HDHD5 – Haloacid dehalogenase-like hydrolase domain-containing 5 in Homo sapiens (entries 1 to 263 of 789)

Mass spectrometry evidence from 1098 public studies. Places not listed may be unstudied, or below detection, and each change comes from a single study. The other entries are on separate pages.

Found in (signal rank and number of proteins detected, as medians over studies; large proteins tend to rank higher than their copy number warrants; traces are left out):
• OECM-1 cells [no. 270 of 6700 (1 study)]
• prostate tumor orthograft (Homo sapiens with Mus musculus) [no. 180 of 3000 (1 study)]
• OMM2.3 cells [no. 280 of 3300 (1 study)]
• JJN-3 cells [no. 490 of 8400 (1 study)]
• diffuse intrinsic pontine glioma cells [no. 370 of 2600 (1 study)]
• QH cells [no. 450 of 3500 (1 study)]
• Merkel cell carcinoma xenograft tumor (Homo sapiens with Mus musculus) [no. 790 of 11000 (1 study)]
• jejunal enteroids [no. 680 of 6700 (1 study)]
• 1411H cells [no. 390 of 2100 (1 study)]
• OCI-AML2 cells [no. 630 of 5200 (2 studies, 380 to 870)]
• KCNR cells [no. 850 of 8700 (1 study)]
• KYSE-270 cells [no. 850 of 8300 (1 study)]
• VCaP cells [no. 760 of 6300 (2 studies, 700 to 810)]
• right atrial appendage [no. 600 of 3900 (1 study)]
• skin tumor [no. 770 of 6500 (1 study)]
• transplanted colon organoids [no. 680 of 4700 (1 study)]
• colon goblet cells [no. 830 of 6800 (1 study)]
• OCI-AML3 cells [no. 680 of 4300 (3 studies, 91 to 1300)]
• OMM2.5 cells [no. 630 of 3400 (1 study)]
• MAST109 cells [no. 1000 of 8700 (1 study)]
• SK-N-BE(2) cells [no. 900 of 6600 (2 studies, 870 to 920)]
• Mast97 cells [no. 1000 of 8700 (1 study)]
• COR-L24 cells [no. 1000 of 8500 (1 study)]
• prostate cancer cells [no. 960 of 7100 (3 studies, 700 to 1600)]
• HEK293T cells (Homo sapiens with Severe acute respiratory syndrome coronavirus 2) [no. 870 of 5200 (1 study)]
• LP-1 cells [no. 1100 of 8100 (1 study)]
• heart left ventricle [no. 680 of 3100 (5 studies, 530 to 1300)]
• HMy2.C1R cells [no. 1100 of 7700 (1 study)]
• heart [no. 790 of 4200 (3 studies, 710 to 1200)]
• PL-21 cells [no. 940 of 5700 (1 study)]
• KG-1 cells [no. 960 of 6000 (1 study)]
• KM12C cells [no. 1000 of 6800 (1 study)]
• adrenal gland [no. 1000 of 6900 (2 studies, 930 to 1100)]
• urothelial tumor cells [no. 760 of 3700 (1 study)]
• NCI-H929 cells [no. 1200 of 8500 (1 study)]
• prostate cancer organoids [no. 1100 of 7100 (1 study)]
• SIG-M5 cells [no. 1000 of 5800 (1 study)]
• Caco-2 cells [no. 930 of 4900 (6 studies, 540 to 2300)]
• enteroids [no. 1100 of 6300 (1 study)]
• left ventricle myocardium [no. 700 of 2700 (2 studies, 520 to 890)]
• myocardium [no. 720 of 2800 (1 study)]
• ME-1 cells [no. 1000 of 5800 (1 study)]
• Calu-3 cells [no. 1200 of 7400 (2 studies, 960 to 1400)]
• jejunal enterocytes [no. 1100 of 6200 (1 study)]
• 451Lu cells [no. 860 of 4000 (1 study)]
• colorectal cancer organoids [no. 930 of 4600 (4 studies, 560 to 2000)]
• colon organoids [no. 1000 of 5400 (2 studies, 570 to 1400)]
• SK-N-BE(2) cells (Homo sapiens with Human alphaherpesvirus 3) [no. 1000 of 5600 (1 study)]
• GSC456 glioblastoma stem cells [no. 1200 of 7000 (1 study)]
• jejunal mucosa [no. 1100 of 6400 (1 study)]
• LS180 cells [no. 1400 of 11000 (1 study)]
• PLB-985 cells [no. 1100 of 5900 (1 study)]
• A549-ACE2 cells (Homo sapiens with Severe acute respiratory syndrome-related coronavirus) [no. 1100 of 5700 (1 study)]
• PeTa cells [no. 850 of 3700 (1 study)]
• AMO-1 cells [no. 1000 of 5300 (1 study)]
• granulosa cells [no. 900 of 4000 (4 studies, 310 to 1200)]
• MOLM-13 cells [no. 990 of 4800 (4 studies, 620 to 1800)]
• intestinal epithelial cell monolayers [no. 1100 of 5500 (1 study)]
• patient-derived tumoroids [no. 1200 of 6600 (1 study)]
• Flp-In T-REx 293 cells [no. 1300 of 8300 (1 study)]
• peripheral blood AML blasts [no. 1100 of 5500 (1 study)]
• interventricular septum [no. 1100 of 5400 (1 study)]
• pancreatic cancer cells [no. 1100 of 6300 (3 studies, 710 to 2200)]
• LNCaP cells [no. 1000 of 5000 (8 studies, middle half 700 to 1200)]
• bladder cancer cell lines [no. 1000 of 4900 (1 study)]
• iPSC-derived cardiac cells [no. 1200 of 6800 (1 study)]
• NCI-H660 cells [no. 1400 of 9500 (1 study)]
• Huh7 cells (Homo sapiens with MERS coronavirus) [no. 1200 of 6900 (1 study)]
• mobilized peripheral blood CD34+ cells [no. 1400 of 8300 (1 study)]
• Calu-3 cells (Homo sapiens with Severe acute respiratory syndrome coronavirus 2) [no. 1300 of 7400 (4 studies, 1100 to 2700)]
• 2102Ep cells [no. 860 of 3200 (1 study)]
• HEK293T cells [no. 1100 of 5300 (44 studies, middle half 880 to 2000)]
• SK-N-BE(2)-C cells [no. 1000 of 4700 (1 study)]
• HepaRG cells [no. 730 of 2300 (2 studies, 200 to 1300)]
• MCF10A cells [no. 1100 of 5600 (9 studies, middle half 1100 to 1600)]
• left atrium [no. 1100 of 5300 (1 study)]
• right ventricle myocardium [no. 790 of 2600 (1 study)]
• induced hepatocytes [no. 1200 of 5900 (1 study)]
• OE33 cells [no. 1000 of 4600 (2 studies, 850 to 1200)]
• bronchoalveolar lavage fluid [no. 1100 of 4600 (1 study)]
• urothelial tumoroids [no. 960 of 3800 (1 study)]
• Kasumi-1 cells [no. 1000 of 4500 (3 studies, 980 to 2000)]
• LUHMES cells [no. 1100 of 4700 (2 studies)]
• Huh7 cells (Homo sapiens with SARS coronavirus) [no. 1300 of 6500 (1 study)]
• BE(2)-C cells [no. 1200 of 5400 (2 studies, 920 to 1400)]
• A431/CCKBR cells [no. 930 of 3500 (1 study)]
• iPSC-derived cardiomyocytes [no. 1200 of 6000 (7 studies, 940 to 3000)]
• Huh7 xenograft tumor (Homo sapiens with Mus musculus) [no. 1100 of 4400 (1 study)]
• patient-derived glioblastoma cells [no. 1000 of 4100 (1 study)]
• left ventricle [no. 1100 of 5000 (5 studies, 640 to 1600)]
• HEK293 Flp-In cells [no. 1500 of 8400 (1 study)]
• skeletal muscle fibers [no. 800 of 2400 (4 studies, 490 to 1300)]
• GP2d cells [no. 1300 of 6200 (1 study)]
• KM12SM cells [no. 1300 of 6700 (1 study)]
• pancreas [no. 1100 of 4500 (5 studies, 720 to 1900)]
• TEX cells [no. 1300 of 6800 (1 study)]
• 22Rv1 cells [no. 1200 of 5100 (9 studies, middle half 1100 to 1300)]
• right atrium [no. 1200 of 5200 (2 studies, 1000 to 1400)]
• MV4-11 cells [no. 1300 of 6300 (6 studies, 740 to 2300)]
• lymphoma cell lines [no. 1600 of 9100 (1 study)]
• DU145 cells [no. 1300 of 6200 (2 studies)]
• acute myeloid leukemia cells [no. 1100 of 4300 (1 study)]
• MKL-1 cells (Homo sapiens with Merkel cell polyomavirus) [no. 1000 of 3900 (1 study)]
• SW1463 cells [no. 1600 of 8600 (1 study)]
• SK-MEL-239 cells [no. 1100 of 4700 (1 study)]
• neural stem cells [no. 1500 of 8400 (2 studies, 1000 to 2100)]
• LGG275 astrocytoma cells [no. 1200 of 5300 (1 study)]
• KG-1a cells [no. 1300 of 6000 (1 study)]
• SNU-423 cells [no. 1400 of 6600 (1 study)]
• A431 cells [no. 1300 of 6200 (4 studies, 1200 to 1700)]
• HL-60 cells [no. 1300 of 5500 (4 studies, 570 to 2100)]
• monocytes (Homo sapiens with Zika virus) [no. 910 of 2800 (1 study)]
• UPMM3 cells [no. 970 of 3200 (1 study)]
• naive pluripotent stem cells [no. 1100 of 4300 (1 study)]
• Hep3B2.1-7 cells [no. 1400 of 6600 (1 study)]
• NB4 cells [no. 1200 of 4900 (2 studies, 1100 to 1400)]
• OCI-AML5 cells [no. 1300 of 5900 (1 study)]
• A549-ACE2 cells [no. 1300 of 5700 (3 studies, 1000 to 3700)]
• A549-ACE2 cells (Homo sapiens with Severe acute respiratory syndrome coronavirus 2) [no. 1300 of 5700 (3 studies, 1100 to 3600)]
• trophectoderm-like cells [no. 1600 of 8600 (1 study)]
• naive T cells [no. 1300 of 5400 (1 study)]
• intestine [no. 890 of 2600 (1 study)]
• HMC3 cells [no. 1600 of 8100 (2 studies, 900 to 2200)]
• BT40 cells [no. 1200 of 4600 (1 study)]
• NCI-H2030 cells [no. 1300 of 5600 (2 studies, 1200 to 1400)]
• HD-MB03 cells [no. 1200 of 4300 (2 studies, 820 to 1500)]
• Huh7 cells (Homo sapiens with Dengue virus) [no. 750 of 1800 (1 study)]
• CD34+ bone marrow cells [no. 1100 of 4100 (1 study)]
• CD4+ CAR-T cells [no. 1300 of 5100 (1 study)]
• RS4;11 cells [no. 1300 of 5800 (1 study)]
• astrocytes (Homo sapiens with Human immunodeficiency virus 1 with Severe acute respiratory syndrome coronavirus 2) [no. 1300 of 5600 (1 study)]
• colon [no. 1200 of 4400 (6 studies, 1000 to 1800)]
• osteosarcoma cells [no. 1500 of 7100 (1 study)]
• MIA PaCa-2 cells [no. 1300 of 5200 (12 studies, middle half 1100 to 1400)]
• stem cell-derived cardiomyocyte aggregates [no. 1100 of 4000 (1 study)]
• H4 neuroglioma cells [no. 1100 of 3500 (1 study)]
• B-ALL cells [no. 770 of 1800 (1 study)]
• occipital artery [no. 1200 of 4200 (1 study)]
• intestinal organoid monolayers (Homo sapiens with microbial community) [no. 1500 of 6300 (1 study)]
• Jurkat cells [no. 1400 of 6200 (17 studies, middle half 1100 to 1900)]
• QBI-293 cells [no. 1500 of 7000 (1 study)]
• WaGa cells (Homo sapiens with Merkel cell polyomavirus) [no. 1200 of 4200 (1 study)]
• CD8+ CAR-T cells [no. 1500 of 6400 (1 study)]
• soleus muscle [no. 1300 of 4700 (2 studies, 750 to 1800)]
• SCaBER cells [no. 1400 of 5400 (1 study)]
• 293T cells (Homo sapiens with Severe acute respiratory syndrome coronavirus 2) [no. 1600 of 7600 (1 study)]
• RKO cells [no. 1400 of 5200 (9 studies, middle half 1300 to 1500)]
• liver spheroids [no. 1100 of 3700 (2 studies, 980 to 1300)]
• LNCaP AI cells [no. 1500 of 6700 (1 study)]
• IMR-32 cells [no. 1100 of 3200 (1 study)]
• Huh7 cells [no. 1600 of 7300 (10 studies, middle half 1400 to 2000)]
• SKM-1 cells [no. 1500 of 6000 (1 study)]
• cultured adipocytes [no. 1500 of 6000 (1 study)]
• peripheral blood leukemia cells [no. 1400 of 5600 (3 studies, 1100 to 1400)]
• HEK293A cells [no. 1300 of 4400 (1 study)]
• RERF-LC-KJ cells [no. 1100 of 3300 (1 study)]
• embryonic stem cells [no. 1600 of 7100 (6 studies, 1200 to 4000)]
• cardiac organoids [no. 1400 of 5200 (2 studies, 1300 to 1500)]
• CD4+CCR6+ T cells [no. 1400 of 5000 (1 study)]
• cardiac microtissue [no. 1100 of 3300 (1 study)]
• BT-474 cells [no. 1500 of 6100 (3 studies, 1300 to 2200)]
• kidney tubulointerstitium [no. 1600 of 6800 (1 study)]
• T-REx-293 cells [no. 1600 of 7100 (2 studies, 1500 to 1800)]
• differentiated neural progenitor cells [no. 1500 of 5900 (1 study)]
• LS174T cells [no. 1500 of 6000 (1 study)]
• telencephalic organoids [no. 1500 of 5900 (1 study)]
• iPSC-derived myoblasts [no. 1500 of 5700 (1 study)]
• cultured cancer cells [no. 1800 of 8300 (1 study)]
• CHP-212 cells [no. 870 of 1900 (1 study)]
• iPSC-derived endothelial cells [no. 1600 of 6700 (1 study)]
• OCI-Ly1 cells [no. 1800 of 7900 (1 study)]
• HGEK-16 gingival keratinocytes (Homo sapiens with Aggregatibacter aphrophilus with Aggregatibacter actinomycetemcomitans) [no. 1200 of 3300 (1 study)]
• Ramos cells [no. 1500 of 5500 (4 studies, 1200 to 2300)]
• DLD-1 cells [no. 1300 of 4200 (8 studies, middle half 1100 to 1700)]
• A2780 cells [no. 1600 of 6100 (4 studies, 1300 to 2200)]
• medulloblastoma [no. 1800 of 7700 (2 studies, 1300 to 2300)]
• organotypic epidermis [no. 1700 of 6700 (1 study)]
• gastric cancer cell lines [no. 1800 of 7500 (1 study)]
• 293T cells [no. 1500 of 5400 (2 studies, 1400 to 1600)]
• liver [no. 1400 of 4800 (17 studies, middle half 1300 to 1600)]
• leukemic stem/progenitor cells [no. 1800 of 7800 (1 study)]
• AML blasts [no. 1500 of 5800 (2 studies, 1300 to 1800)]
• Huh7 cells (Homo sapiens with Severe acute respiratory syndrome coronavirus 2) [no. 1600 of 5900 (2 studies, 1400 to 1700)]
• skin dermal-epidermal junction [no. 620 of 920 (1 study)]
• colorectal adenoma [no. 1500 of 5200 (2 studies, 960 to 2000)]
• HEK293 cells [no. 1600 of 6100 (43 studies, middle half 1200 to 1900)]
• RH36 cells [no. 1300 of 4300 (1 study)]
• H1944 cells [no. 1100 of 2700 (1 study)]
• NT2 cells [no. 1600 of 6100 (2 studies, 1500 to 1700)]
• proximal tubular epithelial cells [no. 1700 of 6400 (1 study)]
• Flp-In 293 cells [no. 1800 of 7700 (1 study)]
• SUIT-2.028 cells [no. 870 of 1700 (1 study)]
• OE19 cells [no. 1200 of 3200 (1 study)]
• HGEK-16 gingival keratinocytes [no. 1200 of 3100 (1 study)]
• MelJuSo cells [no. 1500 of 5000 (2 studies, 1400 to 1600)]
• SK-MEL-28 cells [no. 1700 of 7000 (2 studies, 1300 to 2100)]
• Ewing sarcoma cells [no. 1800 of 7300 (1 study)]
• UPMM2 cells [no. 1100 of 3000 (1 study)]
• astrocytes [no. 1400 of 4800 (2 studies, 1400 to 1500)]
• RC-K8 cells [no. 1900 of 7800 (1 study)]
• NALM-6 cells [no. 1900 of 8100 (1 study)]
• LS1034 cells [no. 1900 of 7900 (1 study)]
• Caco-2 cells (Homo sapiens with Severe acute respiratory syndrome coronavirus 2) [no. 1500 of 5100 (4 studies, 1100 to 1800)]
• neuroblastoma cells [no. 1100 of 2700 (2 studies, 1000 to 1200)]
• induced pluripotent stem cells [no. 1800 of 7100 (19 studies, middle half 1200 to 2500)]
• neural stem cell spheroids [no. 1100 of 2600 (1 study)]
• hepatocytes [no. 1300 of 3500 (7 studies, 820 to 1500)]
• glioblastoma cells [no. 1600 of 5400 (4 studies, 300 to 3700)]
• astrocytes (Homo sapiens with Severe acute respiratory syndrome coronavirus 2) [no. 1600 of 5600 (1 study)]
• N/TERT-1 keratinocytes [no. 1800 of 6900 (1 study)]
• UPMD2 cells [no. 1200 of 3200 (1 study)]
• retinal pigment epithelium [no. 1800 of 7100 (1 study)]
• OPM-2 cells [no. 2000 of 8100 (1 study)]
• MCF-7 cells [no. 1600 of 5200 (26 studies, middle half 1200 to 2200)]
• liver metastasis [no. 1800 of 7000 (1 study)]
• JSQ-3 cells [no. 1200 of 3300 (1 study)]
• HGEK-16 gingival keratinocytes (Homo sapiens with Aggregatibacter actinomycetemcomitans) [no. 1300 of 3300 (1 study)]
• AML cells [no. 1700 of 5800 (4 studies, 1300 to 3900)]
• limbal epithelial stem cells [no. 1400 of 4100 (1 study)]
• HSC-6 cells [no. 1200 of 3200 (1 study)]
• A549 cells (Homo sapiens with Human adenovirus C serotype 5) [no. 1600 of 5600 (1 study)]
• H441 cells [no. 1900 of 7600 (3 studies, 1500 to 2900)]
• skin organoid epidermis [no. 1900 of 7100 (1 study)]
• TT cells [no. 2000 of 8100 (1 study)]
• HCT116 cells [no. 1600 of 5300 (33 studies, middle half 1100 to 1900)]
• hepatocyte spheroids [no. 1300 of 3200 (3 studies, 1100 to 1300)]
• THP-1 cells (Homo sapiens with Semliki Forest virus) [no. 1600 of 4900 (1 study)]
• A549-hACE2 cells [no. 1800 of 6700 (1 study)]
• Expi293F cells [no. 1300 of 3400 (1 study)]
• macrophages [no. 1400 of 3600 (2 studies, 790 to 1900)]
• NUGC cells [no. 1100 of 2200 (1 study)]
• memory T cells [no. 1700 of 5500 (1 study)]
• OV231 cells [no. 1900 of 7200 (1 study)]
• A549-hACE2 cells (Homo sapiens with Severe acute respiratory syndrome coronavirus 2) [no. 1900 of 6700 (1 study)]
• cerebral organoids [no. 1700 of 5700 (8 studies, middle half 1700 to 2000)]
• Ewing sarcoma xenograft tumors (Homo sapiens with Mus musculus) [no. 1700 of 5600 (1 study)]
• giant cell tumor of bone cells [no. 1900 of 7000 (1 study)]
• SW480 cells [no. 1900 of 6700 (8 studies, middle half 1600 to 2300)]
• H1688 cells [no. 1100 of 2200 (1 study)]
• A375R cells [no. 1700 of 5600 (1 study)]
• HGEK-16 gingival keratinocytes (Homo sapiens with Aggregatibacter aphrophilus) [no. 1300 of 3300 (1 study)]
• stem cell-derived islets [no. 1600 of 4700 (1 study)]
• D283 Med cells [no. 2300 of 9600 (1 study)]
• NB1 cells [no. 2100 of 8300 (2 studies, 1900 to 2400)]
• MDA-MB-415 cells [no. 1500 of 4000 (1 study)]
• peripheral blood mononuclear cells [no. 1800 of 5900 (5 studies, 1200 to 3500)]
• PNT1A cells [no. 1700 of 5300 (1 study)]
• SH-SY5Y cells [no. 2000 of 7100 (15 studies, middle half 1400 to 2600)]
• SW620 cells [no. 1900 of 6500 (5 studies, 1100 to 2600)]
• MNT-1 cells [no. 1800 of 5800 (2 studies, 1100 to 2500)]
• MM.1S cells [no. 1800 of 5600 (8 studies, middle half 1400 to 2500)]
• brain [no. 1800 of 5700 (2 studies, 1300 to 2300)]
• LNCaP-abl cells [no. 1000 of 1900 (1 study)]
• OVCAR-8 cells [no. 1800 of 6000 (3 studies, 1500 to 2300)]
• SD-1 cells [no. 1800 of 5700 (1 study)]
• cortical organoids [no. 1600 of 4800 (3 studies, 1600 to 3100)]
• glioma stem cells [no. 2000 of 7000 (3 studies, 1600 to 3000)]
• intermediate monocytes [no. 1500 of 4100 (1 study)]
• colon cancer cells [no. 1900 of 6100 (1 study)]
• epidermis [no. 1200 of 2400 (2 studies, 1000 to 1300)]
• bone marrow plasma cells [no. 1700 of 4900 (2 studies, 1100 to 2200)]
• iPSC-derived astrocytes [no. 2000 of 6800 (4 studies, 1600 to 3400)]
• SK-MEL-147 cells [no. 2100 of 8000 (1 study)]